SKOR1 (SKI family transcriptional corepressor 1) in Homo sapiens

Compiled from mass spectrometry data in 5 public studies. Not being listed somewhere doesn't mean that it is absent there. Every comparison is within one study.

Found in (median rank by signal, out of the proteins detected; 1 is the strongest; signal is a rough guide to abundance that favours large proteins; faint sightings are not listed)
NT2-D1 cells: rank 880 of 4800 (1 study)
Merkel cell carcinoma xenograft tumor (Homo sapiens with Mus musculus): rank 7400 of 11000 (1 study)

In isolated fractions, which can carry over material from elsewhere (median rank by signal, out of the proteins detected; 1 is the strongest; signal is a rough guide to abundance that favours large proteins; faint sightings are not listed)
MDA-MB-231 cells, mitochondria: rank 78 of 2100 (1 study)
MCF-12F cells, mitochondria: rank 150 of 2100 (1 study)

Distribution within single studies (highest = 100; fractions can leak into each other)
T47D cells mitochondria 100, MDA-MB-231 cells mitochondria 54, MCF-12F cells mitochondria 23

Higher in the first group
human Calu-3 lung adenocarcinoma cells | ancestral SARS-CoV-2 (7 days) vs UV-inactivated ancestral virus | 2.5x (n=3)
human Calu-3 lung adenocarcinoma cells | alpha variant SARS-CoV-2 (7 days) vs not infected | 3x (n=3)

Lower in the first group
human induced pluripotent stem cells 201B7 vs human dermal fibroblasts HDF1388 in culture | iPSC 201B7 vs parental dermal fibroblasts | quantified only in Fibroblasts (n=3)